Succinate dehydrogenase assembly factor 2, mitochondrial (SDH5), Saccharomyces cerevisiae

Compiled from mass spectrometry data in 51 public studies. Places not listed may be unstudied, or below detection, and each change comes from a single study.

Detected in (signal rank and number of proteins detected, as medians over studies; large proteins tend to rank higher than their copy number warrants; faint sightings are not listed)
cultured cells | rank 1400 of 3600 (39 studies, middle half 1200 to 2000)
colonies | rank 1700 of 2500 (1 study)

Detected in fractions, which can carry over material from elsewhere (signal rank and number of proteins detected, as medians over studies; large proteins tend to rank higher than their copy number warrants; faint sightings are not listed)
cultured cells, mitochondria | rank 400 of 2700 (4 studies, 230 to 500)

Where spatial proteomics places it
mitochondrion | yeast cells

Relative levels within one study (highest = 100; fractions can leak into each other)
fractions of cultured cells: 30 kDa filter retentate 100, 100 kDa filter retentate 23, 50 kDa filter retentate 13
fractions of cultured cells: 3,000 g pellet 100, 1,000 g pellet 89, 6,000 g pellet 23

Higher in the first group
wild-type Saccharomyces cerevisiae cells grown in SCD medium | tunicamycin (4 h) vs untreated | 2.2x (n=4)
wild-type Saccharomyces cerevisiae cells grown in SCD medium | rpn4 deletion vs wild type, both untreated | 2x (n=4)
clarified lysate of Saccharomyces cerevisiae BY4742 cells from log-phase culture | desiccated and rehydrated soluble fraction vs total lysate | 1.7x (n=3)
whole-cell homogenate of Saccharomyces cerevisiae (strain SSY122) cells grown in SCD medium | 2 ug/ml tunicamycin (3 h) vs untreated | 1.5x (n=3)
Saccharomyces cerevisiae cells | ethanol vs glucose as carbon source, wild type | 2.5x (n=4)
haploid Saccharomyces cerevisiae cells grown in SCD medium | prior heat shock vs no heat shock, 1 h glucose starvation | 1.6x (n=4)

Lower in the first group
Saccharomyces cerevisiae chemostat cultures at dilution rate 0.2 per hour | nitrogen limitation (C/N 30) vs carbon limitation | 1.4x (n=2)
Saccharomyces cerevisiae chemostat cultures at dilution rate 0.2 per hour | nitrogen limitation (C/N 50) vs carbon limitation | 1.4x (n=2)
Saccharomyces cerevisiae cells | 2 h recovery vs YPE growth, wild type | 1.8x (n=3)

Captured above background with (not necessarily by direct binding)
streptavidin pull-downs of desthiobiotin-labeled proteins from Saccharomyces cerevisiae cells | DestniID-Odc1 proximity labeling vs empty-vector control | quantified only in DestniID-Odc1 (n=3)

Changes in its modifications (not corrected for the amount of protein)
S13 phosphorylation (Q08230): Saccharomyces cerevisiae wild-type cells grown in synthetic dextrose complete medium | nitrogen starvation vs exponential growth, wild type | 3x lower (n=6)